**Vitis vinifera VIT_12s0059g00270 (NADPH-protochlorophyllide oxidoreductase) [D7TE52]**

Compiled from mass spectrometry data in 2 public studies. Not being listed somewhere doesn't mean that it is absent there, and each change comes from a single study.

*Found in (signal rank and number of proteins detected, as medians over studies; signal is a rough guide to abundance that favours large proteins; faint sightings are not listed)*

- young leaf (Vitis vinifera with Grapevine red blotch virus): no. 370 of 2400 (1 study)
- young leaf: no. 380 of 2400 (1 study)
- leaf: no. 470 of 2900 (1 study)
- leaf (Vitis vinifera with Grapevine red blotch virus): no. 500 of 3000 (1 study)
- leaf petiole (Vitis vinifera with Grapevine red blotch virus): no. 1700 of 4000 (1 study)
- leaf petiole: no. 1800 of 3900 (1 study)

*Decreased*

- veraison vs pre-veraison [berry mesocarp of Niagara Rosada grapevine]: quantified only in Pre-veraison (n=3)